Title: V-type proton ATPase catalytic subunit A (VhaA) in Aedes aegypti [O16109]

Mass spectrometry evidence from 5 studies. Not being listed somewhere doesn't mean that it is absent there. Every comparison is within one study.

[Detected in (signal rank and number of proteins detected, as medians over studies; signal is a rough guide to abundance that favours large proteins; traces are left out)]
- midgut  rank 8 of 2900 (1 study)
- testis (Aedes aegypti with Wolbachia pipientis)  rank 86 of 2400 (1 study)
- embryo (Aedes aegypti with Wolbachia pipientis)  rank 57 of 1000 (1 study)
- Aag-2 cells  rank 300 of 1400 (1 study)
- Aag-2 cells (Aedes aegypti with Chikungunya virus)  rank 290 of 1300 (1 study)
- hemolymph  rank 470 of 1100 (1 study)

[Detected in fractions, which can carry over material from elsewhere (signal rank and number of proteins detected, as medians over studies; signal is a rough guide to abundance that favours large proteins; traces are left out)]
- ovarian follicle, eggshell  rank 54 of 220 (1 study)